Mus musculus Tspan7, Tetraspanin-7 [Q62283]

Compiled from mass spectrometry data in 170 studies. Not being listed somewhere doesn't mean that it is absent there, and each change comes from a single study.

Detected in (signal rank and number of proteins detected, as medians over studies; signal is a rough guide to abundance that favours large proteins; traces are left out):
  GT1-7 cells — rank 410 of 3700 (1 study)
  pancreatic islets — rank 810 of 7200 (4 studies, 460 to 1900)
  cultured hippocampal neurons — rank 970 of 4400 (1 study)
  cerebral cortex — rank 1100 of 4800 (12 studies, middle half 790 to 2400)
  hippocampal CA pyramidal cell layer — rank 990 of 3800 (1 study)
  liver sinusoidal endothelial cells — rank 1300 of 6500 (1 study)
  glomerular endothelial cells — rank 1100 of 4000 (1 study)
  prefrontal cortex — rank 1200 of 5100 (3 studies, 940 to 2700)
  liver-recruited macrophages — rank 1200 of 4600 (1 study)
  caudate putamen — rank 690 of 1500 (1 study)
  dentate gyrus granule cell layer — rank 1100 of 3700 (1 study)
  hypothalamus — rank 1500 of 6300 (5 studies, 760 to 4100)
  medial prefrontal cortex — rank 930 of 2400 (1 study)
  olfactory bulb — rank 1200 of 3600 (1 study)
  striatum — rank 1400 of 5700 (5 studies, 940 to 4400)
  primary neurons — rank 1800 of 9200 (1 study)
  medial forebrain bundle — rank 770 of 1500 (1 study)
  cerebellum — rank 1400 of 4800 (4 studies, 650 to 3600)
  heart left ventricle — rank 1600 of 5100 (1 study)
  ventral mesencephalon — rank 840 of 1500 (1 study)
  spinal cord — rank 1300 of 3300 (3 studies, 1100 to 2300)
  retina — rank 1800 of 6100 (5 studies, 1200 to 4000)
  hippocampus — rank 1500 of 4300 (32 studies, middle half 1000 to 2200)
  brain — rank 1900 of 6000 (21 studies, middle half 1400 to 2400)
  corpus callosum — rank 1700 of 5100 (2 studies, 270 to 3200)
  cortical cultures — rank 1600 of 4200 (1 study)
  hippocampal neurons — rank 2200 of 7300 (2 studies, 430 to 3900)
  cortical cultures (Mus musculus with Human alphaherpesvirus 1) — rank 1700 of 4100 (1 study)
  thalamus — rank 1900 of 5200 (2 studies, 720 to 3100)
  pulmonary artery smooth muscle cells — rank 1300 of 2200 (1 study)
  lung tumor — rank 2000 of 5500 (1 study)
  Purkinje cells — rank 1400 of 2600 (1 study)
  cardiomyocytes — rank 2200 of 5800 (2 studies)
  lung — rank 2600 of 7900 (7 studies, 1200 to 5800)
  astrocytes — rank 2500 of 6800 (2 studies, 1900 to 3000)
  cortex — rank 1900 of 4200 (3 studies, 810 to 3000)
  liver endothelial cells — rank 1900 of 4100 (1 study)
  cortical GFP-negative cells — rank 2000 of 3900 (2 studies, 1700 to 2400)
  Neuro-2a cells — rank 2700 of 7200 (2 studies, 1600 to 3900)
  brainstem — rank 2500 of 5000 (2 studies, 1400 to 3500)
  brain endothelial cells — rank 2600 of 5500 (1 study)
  mixed forebrain culture — rank 2100 of 3300 (1 study)
  nucleus accumbens — rank 2100 of 3400 (2 studies, 680 to 3500)
  C2C12 myotubes — rank 2300 of 3600 (3 studies, 1100 to 3300)
  nucleus pulposus — rank 2600 of 4300 (1 study)
  cortico-hippocampal neurons — rank 2500 of 3800 (1 study)
  cortical astrocytes — rank 3700 of 6500 (1 study)
  aorta — rank 3200 of 4800 (1 study)
  right ventricle — rank 3300 of 5100 (1 study)
  microglia — rank 4000 of 7200 (4 studies, 3200 to 6200)
  dorsal root ganglion — rank 4500 of 8800 (2 studies, 4100 to 4900)
  left atrium — rank 3600 of 5500 (1 study)
  neural retina — rank 3600 of 5300 (1 study)
  jejunum — rank 4300 of 7600 (2 studies, 1800 to 6900)
  liver — rank 4200 of 7100 (5 studies, 2900 to 4400)
  pancreatic cancer cells — rank 4500 of 7100 (1 study)
  pancreas — rank 4600 of 7400 (2 studies, 4400 to 4800)
  IMG microglial cells — rank 5200 of 8100 (1 study)
  colon epithelial cells — rank 5200 of 7700 (1 study)

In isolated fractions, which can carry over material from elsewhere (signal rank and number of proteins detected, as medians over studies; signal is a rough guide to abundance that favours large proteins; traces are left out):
  brain, extracellular vesicles — rank 36 of 2100 (3 studies, 28 to 480)
  cerebral cortex, synaptosomes — rank 400 of 8100 (1 study)
  Melan-A cells, extracellular vesicles — rank 140 of 830 (1 study)
  GT1-7 cells, light organelle pellet — rank 350 of 3500 (1 study)
  hippocampus, synaptosomes — rank 490 of 5600 (2 studies, 380 to 590)
  striatum, synaptic membranes — rank 400 of 3000 (1 study)
  prefrontal cortex, synaptic membranes — rank 410 of 3100 (1 study)
  cerebral cortex, cytosol — rank 740 of 8200 (1 study)
  brain microvessels, microvascular fragments — rank 790 of 9100 (1 study)
  hippocampus, synaptic membranes — rank 440 of 2900 (1 study)
  MIN6 cells, extracellular vesicles — rank 320 of 1100 (1 study)
  frontal cortex, synaptosomes — rank 560 of 2800 (1 study)
  cerebellum, synaptic membranes — rank 580 of 3000 (1 study)
  cortical cultures, culture medium — rank 570 of 2500 (1 study)
  hippocampus, cytosol — rank 1000 of 7800 (1 study)
  striatum, synaptosomes — rank 1100 of 7800 (1 study)
  cortical neuron neurites, neurites — rank 830 of 4500 (1 study)
  striatum synaptosomes, synaptosomes — rank 710 of 2500 (1 study)
  brain, mitochondria — rank 720 of 2500 (2 studies, 520 to 920)
  cortical neuron soma, soma — rank 1200 of 5800 (1 study)

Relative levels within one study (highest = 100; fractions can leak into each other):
  glomerular endothelial cells 100
  brain 100, liver 11, kidney 8
  lung 100
  microglia 100, cultured microglia 26, BV-2 cells 10
  cerebral cortex 100, hippocampus 98, cerebellum 47
  brain 100, liver 9, kidney 5
  dorsal spinal cord 100, dorsal root ganglion 14, sciatic nerve 6

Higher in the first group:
  trametinib plus nintedanib (3 days) vs untreated — secreted proteins in concentrated culture supernatant of mouse 9091 pancreatic cancer cells — quantified only in 9091 day 3 (n=3)
  trametinib plus nintedanib (7 days) vs untreated — secreted proteins in concentrated culture supernatant of mouse 9091 pancreatic cancer cells — quantified only in 9091 day 7 (n=3)
  4 weeks vs 1 week of age — brain of C57BL/6J mice — 2.2-fold (n=9)
  sorafenib vs DMSO — C2C12 mouse myotubes — 1.6-fold (n=3)
  CYLD-deficient vs wild-type, day 3 of reprogramming — mouse embryonic fibroblasts and early iPSC colonies during reprogramming with Yamanaka factors — 3.3-fold (n=3)
  CYLD-deficient vs wild-type, day 4 of reprogramming — mouse embryonic fibroblasts and early iPSC colonies during reprogramming with Yamanaka factors — 3.1-fold (n=3)
  Cln3Δex7/8 homozygous vs control, at 3 months of age — acutely isolated (CD11b MACS) microglia from mice — 2.5-fold (n=5)

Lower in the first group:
  wild-type C. rodentium-attached cells (6 dpi) vs uninfected — EpCAM+ colonic epithelial cells sorted from distal colon of C57BL/6 mice — 1.4-fold (n=3)
  CRM12 C. rodentium-attached cells (6 dpi) vs uninfected — EpCAM+ colonic epithelial cells sorted from distal colon of C57BL/6 mice — 1.4-fold (n=3)
  Kdm5b knockout pool vs wild type — immortalized adult-derived mouse microglial (IMG) cells — 1.7-fold (n=3)
  LPS (24 h) vs untreated, in wild type cells — immortalized adult-derived mouse microglial (IMG) cells — 1.5-fold (n=3)
  LPS (24 h) vs untreated, in Kdm5b knockout cells — immortalized adult-derived mouse microglial (IMG) cells — 1.9-fold (n=3)
  Kdm5b knockout pool vs wild type, both with LPS for 24 h — immortalized adult-derived mouse microglial (IMG) cells — 2.3-fold (n=3)
  hepatocyte Tsc1 knockout vs wild type — livers of adult female mice after 24 h fasting — 1.4-fold (n=4)
  hepatocyte Tsc1 knockout with RagA GTP vs wild type — livers of adult female mice after 24 h fasting — 2.3-fold (n=4)
  bleomycin-induced fibrosis at day 28 vs healthy day 0 — lung tissue of mice — 2.3-fold (n=4)
  bleomycin vs saline, in Vcan heterozygous mice — lung tissue of mice — 1.8-fold (n=3)
  bleomycin (21 days) vs PBS, in wild type — lung of adult C57BL/6J mice — 2.4-fold (n=3)
  24 h 2D culture of primary hepatocytes vs whole liver — primary hepatocytes isolated from liver of adult male C57BL/6NTac mice and 2D-cultured vs liver of adult male C57BL/6NTac mice — quantified only in Liver (n=8)
  R6/2 vs non-carrier, both with astrocyte-targeted ZFP — striatum of mice — quantified only in Astrocyte ZFP wild-type striatum (n=3)
  smooth muscle-specific LRP1 knockout vs wild type — superior mesenteric artery of 14-week-old mice — quantified only in wild type (n=4)

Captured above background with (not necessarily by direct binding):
  LysoTag lysosome IP vs mock IP, wild-type VPS35 — anti-HA pull-downs from immortalized mouse embryonic fibroblasts — 8.7-fold (n=6)
  LysoTag lysosome IP vs mock IP, VPS35 D620N — anti-HA pull-downs from immortalized mouse embryonic fibroblasts — 17-fold (n=6)
  LysoTag lysosome IP vs mock IP — anti-HA pull-downs from homozygous VPS35 D620N knock-in mouse embryonic fibroblasts — 6.8-fold (n=6)
  anti-Neuroligin 2 IP vs anti-Gria2/3 control IP — immunoprecipitates from mouse hippocampus extract — 2-fold (n=4)
  TMEM192-3xHA anti-HA LysoIP vs untagged background, cells without human APOE — anti-HA lysosome immunoprecipitates from mouse Neuro-2a neuroblastoma cells — 38-fold (n=3)
  TMEM192-3xHA anti-HA LysoIP vs untagged background, cells expressing human APOE3 — anti-HA lysosome immunoprecipitates from mouse Neuro-2a neuroblastoma cells — 20-fold (n=3)
  TMEM192-3xHA anti-HA LysoIP vs untagged background, cells expressing human APOE4 — anti-HA lysosome immunoprecipitates from mouse Neuro-2a neuroblastoma cells — 20-fold (n=3)
  ZDHHC20 Y181G vs wild-type ZDHHC20, both with C18-Bz palmitate probe — probe-labelled protein pull-downs from mouse PDA530 Met pancreatic cancer cells overexpressing ZDHHC20 — quantified only in Y181G ZDHHC20 (n=4)

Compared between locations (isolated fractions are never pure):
  isolated brain endothelial cells vs full brain tissue — Mus musculus — 11-fold lower (n=4)
  GFP-positive interneurons vs GFP-negative cells, both from sham mice — Mus musculus — 5.1-fold lower (n=6)
  dorsal spinal cord vs dorsal root ganglia — Mus musculus — 7.2-fold higher (n=6)
  kidney vs brain — Mus musculus — 12-fold lower (n=2)
  kidney vs brain — Mus musculus — 21-fold lower (n=2)
  liver vs brain — Mus musculus — 9.2-fold lower (n=2)
  liver vs brain — Mus musculus — 11-fold lower (n=2)
  lung vs kidney — Mus musculus — quantified only in lung (n=3)
  mesangial cells vs endothelial cells — Mus musculus — quantified only in endothelial (n=5)
  podocytes vs endothelial cells — Mus musculus — quantified only in endothelial (n=5)